== aak1b – AP2-associated kinase 1b in Danio rerio [A0A8M3B6K5] ==

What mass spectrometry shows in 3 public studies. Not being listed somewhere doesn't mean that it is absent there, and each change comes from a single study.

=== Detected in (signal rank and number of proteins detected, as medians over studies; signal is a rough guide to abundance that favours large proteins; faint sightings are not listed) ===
larval trunk	#430 of 5700 (1 study)
PAC2 cells	#2200 of 6400 (1 study)
larva	#3400 of 6000 (1 study)